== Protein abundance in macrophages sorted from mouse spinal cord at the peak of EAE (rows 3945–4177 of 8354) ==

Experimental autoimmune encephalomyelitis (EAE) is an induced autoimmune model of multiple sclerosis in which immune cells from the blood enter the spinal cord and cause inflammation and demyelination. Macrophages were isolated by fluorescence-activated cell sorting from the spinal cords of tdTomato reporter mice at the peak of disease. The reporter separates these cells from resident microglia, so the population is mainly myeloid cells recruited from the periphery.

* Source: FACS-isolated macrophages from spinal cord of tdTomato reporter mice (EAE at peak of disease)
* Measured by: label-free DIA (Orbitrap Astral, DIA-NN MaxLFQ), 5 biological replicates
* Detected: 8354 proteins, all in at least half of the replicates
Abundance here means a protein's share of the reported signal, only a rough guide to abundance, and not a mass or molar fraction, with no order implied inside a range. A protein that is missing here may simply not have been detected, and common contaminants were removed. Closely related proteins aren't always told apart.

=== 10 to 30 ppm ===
* Abcc3, ATP-binding cassette sub-family C member 3
* Abraxas1, BRCA1-A complex subunit Abraxas 1
* Acap1, Arf-GAP with coiled-coil, ANK repeat and PH domain-containing protein 1
* Acbd5, Acyl-CoA-binding domain-containing protein 5
* Acot11, Acyl-coenzyme A thioesterase 11
* Adi1, Acireductone dioxygenase
* Aftph, Aftiphilin
* Agap3, Arf-GAP with GTPase, ANK repeat and PH domain-containing protein 3
* Akap8, A-kinase anchor protein 8
* Akr1c13, Aldo-keto reductase family 1 member C13
* Aldh5a1, Succinate-semialdehyde dehydrogenase, mitochondrial
* Alg9, Alpha-1,2-mannosyltransferase ALG9
* Alox15, Polyunsaturated fatty acid lipoxygenase ALOX15
* Ankrd11, Ankyrin repeat domain-containing protein 11
* Apip, Methylthioribulose-1-phosphate dehydratase
* Arl6ip4, ADP-ribosylation factor-like protein 6-interacting protein 4
* Armh3, Armadillo-like helical domain-containing protein 3
* Atr, Serine/threonine-protein kinase ATR
* Bcas2, Pre-mRNA-splicing factor SPF27
* Bloc1s3, Biogenesis of lysosome-related organelles complex 1 subunit 3
* Brd9, Bromodomain-containing protein 9
* Bud23, 18S rRNA (guanine-N(7))-methyltransferase
* Card11, Caspase recruitment domain-containing protein 11
* Ccdc90b, Coiled-coil domain-containing protein 90B, mitochondrial
* Ccm2, Cerebral cavernous malformations protein 2 homolog
* Cd22, B-cell receptor CD22
* Cd86, T-lymphocyte activation antigen CD86
* Cdk4, Cyclin-dependent kinase 4
* Cebpz, CCAAT/enhancer-binding protein zeta
* Cenpc, Centromere protein C
* Cep135, Centrosomal protein of 135 kDa
* Chmp2b, Charged multivesicular body protein 2b
* Clock, Circadian locomoter output cycles protein kaput
* Commd4, COMM domain-containing protein 4
* Cpd, Carboxypeptidase D
* Crip1, Cysteine-rich protein 1
* Csad, Cysteine sulfinic acid decarboxylase
* Ctc1, CST complex subunit CTC1
* Cux1, Homeobox protein cut-like 1
* Cyb5r4, Cytochrome b5 reductase 4
* Dapk3, Death-associated protein kinase 3
* Ddhd2, Triacylglycerol hydrolase DDHD2
* Ddx10, Probable ATP-dependent RNA helicase DDX10
* Ddx20, Probable ATP-dependent RNA helicase DDX20
* Ddx50, ATP-dependent RNA helicase DDX50
* Dennd1a, DENN domain-containing protein 1A
* Dhx34, Probable ATP-dependent RNA helicase DHX34
* Dimt1, Dimethyladenosine transferase
* Dnajb1, DnaJ homolog subfamily B member 1
* Dnajc16, DnaJ homolog subfamily C member 16
* Dnmt3a, DNA (cytosine-5)-methyltransferase 3A
* Dop1b, Protein DOP1B
* Dpagt1, UDP-N-acetylglucosamine--dolichyl-phosphate N-acetylglucosaminephosphotransferase
* Dpm3, Dolichol-phosphate mannosyltransferase subunit 3
* Dpp8, Dipeptidyl peptidase 8
* Echdc1, Ethylmalonyl-CoA decarboxylase
* Echdc2, Enoyl-CoA hydratase domain-containing protein 2, mitochondrial
* Elp3, Elongator complex protein 3
* Engase, Cytosolic endo-beta-N-acetylglucosaminidase
* Exd2, Exonuclease 3'-5' domain-containing protein 2
* Exosc10, Exosome complex component 10
* Eya3, Protein phosphatase EYA3
* Fam107b, Protein FAM107B
* Fgb, Fibrinogen beta chain
* Fhip2a, FHF complex subunit HOOK interacting protein 2A
* Frmd4b, FERM domain-containing protein 4B
* Fto, Alpha-ketoglutarate-dependent dioxygenase FTO
* Ftsj3, pre-rRNA 2'-O-ribose RNA methyltransferase FTSJ3
* Fundc2, FUN14 domain-containing protein 2
* Fyn, Tyrosine-protein kinase Fyn
* Get4, Golgi to ER traffic protein 4 homolog
* Gimap1, GTPase IMAP family member 1
* Glrx5, Glutaredoxin-related protein 5, mitochondrial
* Gpat3, Glycerol-3-phosphate acyltransferase 3
* Gpatch8, G patch domain-containing protein 8
* Grm1, Metabotropic glutamate receptor 1
* Grwd1, Glutamate-rich WD repeat-containing protein 1
* Gtf3c5, General transcription factor 3C polypeptide 5
* Hacl1, 2-hydroxyacyl-CoA lyase 1
* Heatr3, HEAT repeat-containing protein 3
* Heatr5a, HEAT repeat-containing protein 5A
* Hectd3, E3 ubiquitin-protein ligase HECTD3
* Hif1a, Hypoxia-inducible factor 1-alpha
* Hypk, Huntingtin-interacting protein K
* Idua, Alpha-L-iduronidase
* Ighmbp2, DNA-binding protein SMUBP-2
* Ilrun, Protein ILRUN
* Ints9, Integrator complex subunit 9
* Ipo11, Importin-11
* Irf9, Interferon regulatory factor 9
* Isy1, Pre-mRNA-splicing factor ISY1 homolog
* Itprip, Inositol 1,4,5-trisphosphate receptor-interacting protein
* Kcmf1, E3 ubiquitin-protein ligase KCMF1
* Kctd10, BTB/POZ domain-containing adapter for CUL3-mediated RhoA degradation protein 3
* Kctd20, BTB/POZ domain-containing protein KCTD20
* Kgd4, Alpha-ketoglutarate dehydrogenase component 4
* Kif13a, Kinesin-like protein KIF13A
* Klc4, Kinesin light chain 4
* Klra2, Killer cell lectin-like receptor 2
* Lacc1, Purine nucleoside phosphorylase LACC1
* Lhfpl2, LHFPL tetraspan subfamily member 2 protein
* Lig3, DNA ligase 3
* Lrch4, Leucine-rich repeat and calponin homology domain-containing protein 4
* Ltf, Lactotransferrin
* Map3k20, Mitogen-activated protein kinase kinase kinase 20
* Map3k6, Mitogen-activated protein kinase kinase kinase 6
* Mau2, MAU2 chromatid cohesion factor homolog
* Mccc1, Methylcrotonoyl-CoA carboxylase subunit alpha, mitochondrial
* Mepce, 7SK snRNA methylphosphate capping enzyme
* Mettl1, tRNA (guanine-N(7)-)-methyltransferase
* Mief1, Mitochondrial dynamics protein MID51
* Mindy1, Ubiquitin carboxyl-terminal hydrolase MINDY-1
* Mindy2, Ubiquitin carboxyl-terminal hydrolase MINDY-2
* Mphosph8, M-phase phosphoprotein 8
* Mrpl10, Large ribosomal subunit protein uL10m
* Mrpl13, Large ribosomal subunit protein uL13m
* Mrpl20, Large ribosomal subunit protein bL20m
* Mrpl21, Large ribosomal subunit protein bL21m
* Mrpl27, Large ribosomal subunit protein bL27m
* Mrpl48, Large ribosomal subunit protein mL48
* Mrps2, Small ribosomal subunit protein uS2m
* Nccrp1, F-box only protein 50
* Ncoa3, Nuclear receptor coactivator 3
* Ncor1, Nuclear receptor corepressor 1
* Ndrg3, Protein NDRG3
* Ndufaf2, NADH dehydrogenase [ubiquinone] 1 alpha subcomplex assembly factor 2
* Nfu1, NFU1 iron-sulfur cluster scaffold homolog, mitochondrial
* Nle1, Notchless protein homolog 1
* Nlrp3, NACHT, LRR and PYD domains-containing protein 3
* Nmt2, Glycylpeptide N-tetradecanoyltransferase 2
* Nop10, H/ACA ribonucleoprotein complex subunit 3
* Nop16, Nucleolar protein 16
* Nosip, Nitric oxide synthase-interacting protein
* Nqo2, Ribosyldihydronicotinamide dehydrogenase [quinone]
* Nrp1, Neuropilin-1
* Nup153, Nuclear pore complex protein Nup153
* P01644, Ig kappa chain V-V region HP R16.7
* Pag1, Phosphoprotein associated with glycosphingolipid-enriched microdomains 1
* Pak1, Serine/threonine-protein kinase PAK 1
* Pals2, Protein PALS2
* Parg, Poly(ADP-ribose) glycohydrolase
* Parl, Presenilin-associated rhomboid-like protein, mitochondrial
* Pcm1, Pericentriolar material 1 protein
* Pcmt1, Protein-L-isoaspartate(D-aspartate) O-methyltransferase
* Pdcl, Phosducin-like protein
* Pdp1, [Pyruvate dehydrogenase [acetyl-transferring]]-phosphatase 1, mitochondrial
* Pelo, Protein pelota homolog
* Pex3, Peroxisomal biogenesis factor 3
* Pgm2l1, Glucose 1,6-bisphosphate synthase
* Plcb2, 1-phosphatidylinositol 4,5-bisphosphate phosphodiesterase beta-2
* Plekhm2, Pleckstrin homology domain-containing family M member 2
* Pmvk, Phosphomevalonate kinase
* Pno1, RNA-binding protein PNO1
* Pola1, DNA polymerase alpha catalytic subunit
* Pola2, DNA polymerase alpha subunit B
* Polr1a, DNA-directed RNA polymerase I subunit RPA1
* Ppp1r2, Protein phosphatase inhibitor 2
* Prkra, Interferon-inducible double-stranded RNA-dependent protein kinase activator A
* Prxl2a, Peroxiredoxin-like 2A
* Psme4, Proteasome activator complex subunit 4
* Ptrhd1, Putative peptidyl-tRNA hydrolase PTRHD1
* Q3UE31, Uncharacterized protein KIAA0930 homolog
* Q9D9H8, Mitochondrial protein C2orf69 homolog
* Rab7b, Ras-related protein Rab-7b
* Rabggtb, Geranylgeranyl transferase type-2 subunit beta
* Rap1gap2, Rap1 GTPase-activating protein 2
* Rasgrp4, RAS guanyl-releasing protein 4
* Rbl2, Retinoblastoma-like protein 2
* Rbm33, RNA-binding protein 33
* Rbm5, RNA-binding protein 5
* Rdh12, Retinol dehydrogenase 12
* Reep3, Receptor expression-enhancing protein 3
* Retreg1, Reticulophagy regulator 1
* Rrp9, U3 small nucleolar RNA-interacting protein 2
* Rybp, RING1 and YY1-binding protein
* Scarb1, Scavenger receptor class B member 1
* Sdf4, 45 kDa calcium-binding protein
* Selenos, Selenoprotein S
* Serhl, Serine hydrolase-like protein
* Serinc1, Serine incorporator 1
* Setd1a, Histone-lysine N-methyltransferase SETD1A
* Sgta, Small glutamine-rich tetratricopeptide repeat-containing protein alpha
* Sh3bp2, SH3 domain-binding protein 2
* Sirt6, NAD-dependent protein deacylase sirtuin-6
* Slamf7, SLAM family member 7
* Slc25a45, Solute carrier family 25 member 45
* Slc33a1, Acetyl-coenzyme A transporter 1
* Slc38a10, Solute carrier family 38 member 10
* Slc38a7, Sodium-coupled neutral amino acid transporter 7
* Slc6a6, Sodium- and chloride-dependent taurine transporter
* Smarca2, SWI/SNF-related matrix-associated actin-dependent regulator of chromatin subfamily A member 2
* Smarcal1, SWI/SNF-related matrix-associated actin-dependent regulator of chromatin subfamily A-like protein 1
* Smpd2, Sphingomyelin phosphodiesterase 2
* Sorl1, Sortilin-related receptor
* Spout1, 28S rRNA (uridine-N(3))-methyltransferase
* Stk11ip, Serine/threonine-protein kinase 11-interacting protein
* Stx16, Syntaxin-16
* Stxbp5, Syntaxin-binding protein 5
* Sumf1, Formylglycine-generating enzyme
* Suz12, Polycomb protein Suz12
* Szt2, KICSTOR complex protein SZT2
* Tacc1, Transforming acidic coiled-coil-containing protein 1
* Taok1, Serine/threonine-protein kinase TAO1
* Tbc1d9, TBC1 domain family member 9
* Thg1l, Probable tRNA(His) guanylyltransferase
* Tia1, Cytotoxic granule associated RNA binding protein TIA1
* Timm13, Mitochondrial import inner membrane translocase subunit Tim13
* Timm8a1, Mitochondrial import inner membrane translocase subunit Tim8 A
* Tle4, Transducin-like enhancer protein 4
* Tlr3, Toll-like receptor 3
* Tlr6, Toll-like receptor 6
* Tmem161a, Transmembrane protein 161A
* Tmem168, Transmembrane protein 168
* Tor2a, Torsin-2A
* Trim3, Tripartite motif-containing protein 3
* Trim30a, Tripartite motif-containing protein 30A
* Trim36, E3 ubiquitin-protein ligase Trim36
* Tut1, Speckle targeted PIP5K1A-regulated poly(A) polymerase
* Ube2g2, Ubiquitin-conjugating enzyme E2 G2
* Ubqln1, Ubiquilin-1
* Uchl1, Ubiquitin carboxyl-terminal hydrolase isozyme L1
* Ulk1, Serine/threonine-protein kinase ULK1
* Usp30, Ubiquitin carboxyl-terminal hydrolase 30
* Vipas39, Spermatogenesis-defective protein 39 homolog
* Vkorc1l1, Vitamin K epoxide reductase complex subunit 1-like protein 1
* Wdhd1, WD repeat and HMG-box DNA-binding protein 1
* Wdr41, WD repeat-containing protein 41
* Wdr55, WD repeat-containing protein 55
* Wdr7, WD repeat-containing protein 7
* Yipf5, Protein YIPF5
* Zmiz1, Zinc finger MIZ domain-containing protein 1
* Znf629, Zinc finger protein 629
* Zpr1, Zinc finger protein ZPR1